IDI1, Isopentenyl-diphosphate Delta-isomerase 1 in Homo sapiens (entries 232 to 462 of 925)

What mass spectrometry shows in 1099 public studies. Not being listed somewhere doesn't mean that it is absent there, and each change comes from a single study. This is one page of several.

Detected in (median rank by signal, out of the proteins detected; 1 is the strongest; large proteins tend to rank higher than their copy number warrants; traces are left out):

* iPSC-derived cardiac cells | #1600 of 6800 (1 study)
* EOL-1 cells | #1500 of 5900 (1 study)
* EBC-1 cells | #1400 of 5000 (2 studies, 1100 to 1700)
* ES-2 cells | #1400 of 4800 (1 study)
* AsPC-1 cells | #1500 of 5300 (2 studies, 770 to 2100)
* SK-HEP-1 cells | #1200 of 3600 (1 study)
* cortical plate | #1000 of 2600 (1 study)
* RPMI-8226 cells | #1600 of 6200 (2 studies, 1100 to 2100)
* liver | #1400 of 4700 (19 studies, middle half 1000 to 1600)
* SK-OV-3 cells | #1400 of 4900 (2 studies)
* monocyte-derived mature dendritic cells (Homo sapiens with Human alphaherpesvirus 2) | #1300 of 3900 (1 study)
* SIG-M5 cells | #1500 of 5800 (1 study)
* H9 embryonic stem cells | #1400 of 4600 (1 study)
* 22Rv1 cells | #1500 of 5200 (7 studies, 1000 to 2400)
* cortical organoids | #1400 of 4800 (5 studies, 620 to 2100)
* A549 cells (Homo sapiens with Severe acute respiratory syndrome coronavirus 2) | #1300 of 4100 (4 studies, 1000 to 1800)
* U1 cells (Homo sapiens with Human immunodeficiency virus 1) | #1600 of 6400 (1 study)
* RD cells | #1800 of 7700 (2 studies, 1100 to 2500)
* C3A cells | #1200 of 3400 (1 study)
* induced neurons | #1700 of 6700 (4 studies, 790 to 2200)
* UT-7 cells | #1600 of 5900 (1 study)
* WM-266-4 cells | #1000 of 2500 (1 study)
* HEK293 cells | #1600 of 5900 (48 studies, middle half 1200 to 2100)
* LNCaP cells | #1600 of 6000 (7 studies, 480 to 2300)
* embryonic stem cells | #1800 of 7200 (5 studies, 1400 to 2100)
* monocyte-derived mature dendritic cells | #1300 of 3900 (1 study)
* SK-BR-3 cells | #1600 of 5600 (3 studies, 1500 to 2200)
* BLM cells | #1800 of 7700 (1 study)
* HPAF-II cells | #1300 of 3800 (2 studies, 1200 to 1400)
* naive pluripotent stem cells | #1400 of 4300 (1 study)
* WM239A cells | #1800 of 7200 (1 study)
* T cells | #1300 of 3700 (5 studies, 1100 to 2500)
* THP-1 macrophages | #1300 of 4000 (10 studies, middle half 1200 to 1600)
* RKO cells | #1700 of 6500 (6 studies, 960 to 4000)
* CD8+ T cells | #1200 of 2900 (1 study)
* diffuse intrinsic pontine glioma cells | #1100 of 2600 (1 study)
* K562 cells | #1700 of 5900 (23 studies, middle half 1400 to 2000)
* mesenchymal stem cells | #1700 of 6300 (3 studies, 1700 to 2200)
* KURAMOCHI cells | #1500 of 5100 (1 study)
* iPSC-derived neural stem cells (Homo sapiens with Dengue virus) | #840 of 1500 (1 study)
* Patu-T cells | #1100 of 2800 (1 study)
* cardiac fibroblasts | #1200 of 3200 (2 studies, 900 to 1600)
* urothelial cells (Homo sapiens with BK polyomavirus) | #1900 of 7500 (1 study)
* HFFF-TERT fibroblasts (Homo sapiens with Vaccinia virus) | #1800 of 6900 (2 studies, 1100 to 2500)
* iPSC-derived neural stem cells (Homo sapiens with Zika virus) | #840 of 1500 (1 study)
* THP-1 cells (Homo sapiens with Mycobacterium marinum) | #1200 of 3100 (1 study)
* HaCaT cells | #1700 of 5800 (5 studies, 910 to 3300)
* RD cells (Homo sapiens with Enterovirus A71) | #1100 of 2600 (1 study)
* 786-O cells | #760 of 1200 (2 studies, 88 to 1400)
* OCI-Ly1 cells | #2000 of 7900 (1 study)
* OVSAHO cells | #1600 of 5000 (1 study)
* Tig120 fibroblasts | #1300 of 3500 (1 study)
* jejunal enteroids | #1800 of 6700 (1 study)
* tumor pericytes | #1700 of 5600 (1 study)
* teratoma | #1300 of 3400 (1 study)
* glioblastoma cells | #1800 of 6800 (4 studies, 1000 to 3100)
* OE19 cells | #1300 of 3200 (1 study)
* iPSC-derived cardiomyocytes | #1800 of 6100 (6 studies, 510 to 2600)
* dermal microvascular endothelial cells | #1800 of 6700 (2 studies, 900 to 2800)
* skeletal muscle fibers | #940 of 1800 (2 studies, 890 to 1000)
* nasal epithelium ALI culture | #1500 of 4300 (1 study)
* cultured cancer cells | #2100 of 8300 (1 study)
* giant cell tumor of bone cells | #1900 of 7000 (1 study)
* NB4 cells | #1700 of 6000 (1 study)
* AMO-1 cells | #1600 of 5300 (1 study)
* brown adipocytes | #1200 of 3100 (1 study)
* ovarian clear cell carcinoma cells | #1800 of 6100 (1 study)
* iPSC-derived neural stem cells | #880 of 1500 (1 study)
* gingival fibroblasts (Homo sapiens with Human alphaherpesvirus 1) | #1600 of 5200 (1 study)
* SK-N-SH cells (Homo sapiens with West Nile virus) | #1300 of 3200 (1 study)
* PSN1 cells | #2200 of 8900 (1 study)
* iPSC-derived astrocytes | #1900 of 6900 (3 studies, 1400 to 2500)
* liver sinusoidal endothelial cells | #1900 of 6800 (1 study)
* induced hepatocytes | #1800 of 5900 (1 study)
* pancreatic stellate cells | #1500 of 4200 (1 study)
* neuroepithelial stem cells | #1300 of 3200 (1 study)
* mature monocyte-derived dendritic cells (Homo sapiens with human herpesvirus 1) | #1400 of 3800 (1 study)
* SeAx cells | #1400 of 3500 (1 study)
* cytotrophoblast progenitor cells | #1300 of 2900 (1 study)
* liver metastasis | #1900 of 7000 (1 study)
* T-REx-293 cells | #2000 of 7100 (2 studies, 1700 to 2200)
* endometrial stromal cells | #830 of 1300 (1 study)
* HCT116 cells | #1800 of 5700 (29 studies, middle half 1100 to 2100)
* nasal epithelium ALI culture (Homo sapiens with Severe acute respiratory syndrome coronavirus 2) | #1500 of 4300 (1 study)
* HUVEC-CS cells | #1800 of 5900 (1 study)
* placenta barrier model | #2000 of 7000 (1 study)
* VCaP cells | #1900 of 6300 (2 studies, 1700 to 2000)
* prostate cancer organoids | #2000 of 7100 (1 study)
* UM-UC-3 cells | #1500 of 4100 (2 studies, 1300 to 1700)
* iPSC-derived microglia | #1900 of 6500 (3 studies, 1700 to 2300)
* MCF7-TR cells | #840 of 1300 (1 study)
* CHLA-266 cells | #1200 of 2700 (1 study)
* brain organoids (Homo sapiens with Oropouche virus) | #1700 of 5200 (1 study)
* adrenal gland | #2000 of 6900 (2 studies, 1700 to 2200)
* BT40 cells | #1600 of 4600 (1 study)
* monocyte-derived mature dendritic cells (Homo sapiens with Human alphaherpesvirus 1) | #1500 of 3900 (1 study)
* urothelial cells | #2100 of 7500 (1 study)
* H226 cells | #1300 of 3100 (1 study)
* LP-1 cells | #2200 of 8100 (1 study)
* differentiated neural progenitor cells | #1800 of 5900 (1 study)
* RPE1 cells | #1600 of 4600 (3 studies, 1400 to 1900)
* MM.1S cells | #1800 of 5900 (7 studies, 760 to 2900)
* CD4+ T cells | #2100 of 7700 (2 studies, 1300 to 3000)
* SK-N-SH cells | #1400 of 3300 (1 study)
* kidney organoids | #1400 of 3500 (1 study)
* HEL cells | #1800 of 5500 (1 study)
* H1299 cells | #2100 of 7300 (3 studies, 1600 to 3600)
* SKOV3-IP1 cells | #1900 of 6300 (1 study)
* epidermis of skin equivalent | #1500 of 3700 (1 study)
* SK-N-SH cells (Homo sapiens with Japanese encephalitis virus) | #1400 of 3200 (1 study)
* THP-1 cells (Homo sapiens with Semliki Forest virus) | #1700 of 4900 (1 study)
* retina | #1600 of 4100 (2 studies, 1400 to 1700)
* WaGa cells (Homo sapiens with Merkel cell polyomavirus) | #1600 of 4200 (1 study)
* GAMG cells | #2000 of 7000 (2 studies, 1700 to 2300)
* AGS cells | #1800 of 5300 (3 studies, 1500 to 2200)
* CuFi-5 cells | #1500 of 3700 (1 study)
* KGN cells | #1600 of 4100 (3 studies, 870 to 2000)
* LPS141 cells | #2000 of 6600 (1 study)
* TT cells | #2200 of 8100 (1 study)
* lymphoblastoid cells | #1500 of 3600 (2 studies, 1100 to 1900)
* MRC-5 cells | #1700 of 4700 (2 studies, 1600 to 1800)
* MIA PaCa-2 cells | #1900 of 6100 (9 studies, middle half 1700 to 2100)
* RC-K8 cells | #2200 of 7800 (1 study)
* testis | #1900 of 5700 (1 study)
* bone marrow plasma cells | #1600 of 3900 (1 study)
* BE(2)-C cells | #1900 of 5400 (2 studies, 1300 to 2400)
* SH-SY5Y cells | #2200 of 7300 (14 studies, middle half 1500 to 3000)
* QH cells | #1500 of 3500 (1 study)
* tumor-associated macrophages | #1700 of 4700 (2 studies, 1300 to 2200)
* olfactory neuroepithelial cells | #1400 of 2900 (1 study)
* monocyte-derived macrophages | #1900 of 5700 (7 studies, 760 to 2400)
* aortic smooth muscle cells | #1800 of 5300 (1 study)
* meninges | #1300 of 2400 (1 study)
* iPSC-derived podocytes | #1500 of 3400 (1 study)
* skeletal muscle | #1400 of 2800 (10 studies, middle half 770 to 1600)
* NUGC cells | #1200 of 2200 (1 study)
* OV231 cells | #2200 of 7200 (1 study)
* PANC-1 and stellate cell co-culture | #1200 of 2200 (1 study)
* vertebra | #1900 of 5700 (1 study)
* white matter | #2100 of 6900 (1 study)
* SEM cells | #2300 of 8100 (1 study)
* A375R cells | #1900 of 5600 (1 study)
* JSQ-3 cells | #1500 of 3300 (1 study)
* SCC13 cells | #1700 of 4400 (1 study)
* medulla oblongata | #1400 of 2900 (1 study)
* foreskin fibroblasts | #1900 of 5100 (2 studies, 1200 to 2600)
* MO3.13 cells | #1300 of 2400 (2 studies, 1100 to 1500)
* HUVEC | #2300 of 7500 (4 studies, 1200 to 3200)
* pancreatic cancer cells | #2100 of 6300 (3 studies, 1800 to 2900)
* hTERT RPE-1 cells | #2300 of 7800 (2 studies, 1400 to 3200)
* Ewing sarcoma xenograft tumors (Homo sapiens with Mus musculus) | #2000 of 5600 (1 study)
* RT-112 cells | #1300 of 2600 (2 studies, 1300 to 1400)
* hepatic progenitor cells | #1500 of 3400 (1 study)
* iPSC-derived retinal pigment epithelium | #2300 of 7600 (1 study)
* colorectal tumor | #1900 of 5100 (4 studies, 1100 to 2100)
* hippocampal graft (Homo sapiens with Mus musculus) | #2300 of 7600 (1 study)
* mature monocyte-derived dendritic cells | #1600 of 3800 (1 study)
* H460 cells | #2100 of 6500 (1 study)
* OECM-1 cells | #2200 of 6700 (1 study)
* skeletal muscle myotubes | #1600 of 3600 (1 study)
* cardiac organoids | #1900 of 5200 (2 studies, 1700 to 2200)
* brainstem | #1700 of 4000 (1 study)
* triple-negative breast cancer cells | #1300 of 2300 (1 study)
* HPDE cells | #1300 of 2500 (1 study)
* LM2 cells | #2300 of 7400 (1 study)
* HaCaT cells (Homo sapiens with Human alphaherpesvirus 1) | #2000 of 5800 (1 study)
* A549 cells (Homo sapiens with Simian adenovirus Y25 with Severe acute respiratory syndrome coronavirus 2) | #2200 of 6400 (1 study)
* coronary artery endothelial cells | #1900 of 4800 (2 studies, 1300 to 2400)
* dermal lymphatic endothelial cells | #1800 of 4600 (1 study)
* T-ALL cells | #2300 of 7500 (1 study)
* lung microvascular endothelial cells | #1800 of 4600 (1 study)
* MDA-MB-231-LM2 cells | #2000 of 5600 (1 study)
* SK-N-BE(2) cells | #2200 of 6600 (2 studies, 1400 to 3000)
* NCI-H2030 cells | #2100 of 5600 (2 studies, 1700 to 2400)
* SaOS-2 cells | #2000 of 5400 (2 studies)
* LNCaP-abl cells | #1200 of 1900 (1 study)
* gastric cancer cell lines | #2400 of 7500 (1 study)
* head and neck squamous cell carcinoma tumor | #2700 of 9200 (1 study)
* SUM159PT cells | #2100 of 5600 (5 studies, 1200 to 4000)
* oocytes | #1200 of 1900 (1 study)
* 2102Ep cells | #1600 of 3200 (1 study)
* dental pulp stem cells | #1900 of 4400 (1 study)
* VL-17A cells | #2200 of 6100 (1 study)
* stratum corneum | #1700 of 3500 (1 study)
* SW480 cells | #2400 of 6900 (7 studies, 1400 to 4400)
* NCI-H838 cells | #1600 of 3100 (1 study)
* dermal fibroblasts | #2200 of 5800 (7 studies, 1300 to 3300)
* BT-549 cells | #2200 of 5900 (4 studies, 2100 to 3100)
* bile | #1300 of 2000 (2 studies, 1200 to 1300)
* sperm | #1600 of 3200 (8 studies, middle half 1300 to 1800)
* Panc-1 cells | #2200 of 5900 (7 studies, 1100 to 3600)
* A431 cells | #2200 of 6200 (4 studies, 680 to 5200)
* MDA-MB-231 cells | #2000 of 4800 (30 studies, middle half 1300 to 2300)
* pancreatic cancer cell lines | #1700 of 3500 (1 study)
* colon organoids | #1700 of 3300 (3 studies, 1200 to 1800)
* HCCLM3 cells | #2200 of 5800 (1 study)
* iPSC-derived macrophages | #1900 of 4500 (4 studies, 1600 to 4100)
* A-498 cells | #2500 of 7400 (1 study)
* umbilical vein endothelial cells | #2200 of 5600 (4 studies, 1100 to 3000)
* SKM-1 cells | #2300 of 6000 (1 study)
* sputum | #1300 of 1800 (1 study)
* BT12 cells | #1400 of 2400 (1 study)
* 1321N1 cells | #3100 of 11000 (1 study)
* HEK293A cells | #2000 of 4400 (1 study)
* NCI-H292 cells | #1300 of 2000 (1 study)
* dorsolateral prefrontal cortex | #1600 of 2800 (1 study)
* MKL-1 cells (Homo sapiens with Merkel cell polyomavirus) | #1900 of 3900 (1 study)
* SupT1 cells | #1400 of 2300 (1 study)
* brain | #2100 of 4900 (4 studies, 760 to 3100)
* metastatic pancreatic ductal adenocarcinoma tumor | #2500 of 7000 (1 study)
* SW1990 cells | #2500 of 7000 (1 study)
* aortic endothelial cells | #2400 of 6100 (2 studies, 1400 to 3300)
* HL-60 cells | #2200 of 5500 (4 studies, 1800 to 2700)
* neutrophils | #1800 of 3800 (2 studies, 1300 to 2400)
* SQ20B cells | #1700 of 3200 (1 study)
* U251 cells | #2500 of 6600 (2 studies, 2200 to 2800)
* alveolar type 2 epithelial cells | #1600 of 2600 (1 study)
* air-liquid interface bronchial epithelial cultures (Homo sapiens with Rhinovirus C) | #1300 of 1900 (1 study)
* lung tumor | #2500 of 6600 (3 studies, 1600 to 3900)
* SW480 and SW620 cells | #1900 of 3700 (1 study)
* soleus muscle | #2100 of 4700 (2 studies, 1400 to 2800)
* A375 cells | #2400 of 6000 (12 studies, middle half 2300 to 2800)
* PeTa cells | #1900 of 3700 (1 study)
* T2 cells | #2100 of 4700 (1 study)
* hippocampus | #2000 of 4100 (1 study)
* hTERT-BJ-5ta fibroblasts | #1500 of 2300 (1 study)
* meibomian gland carcinoma cells | #1900 of 3800 (1 study)
* medulloblastoma tumor | #2800 of 8300 (1 study)
* CD34+ hematopoietic stem/progenitor cells | #2600 of 7000 (1 study)
* exocrine pancreas | #2400 of 5800 (2 studies, 1500 to 3300)
* medulloblastoma | #2700 of 7700 (2 studies, 2700 to 2800)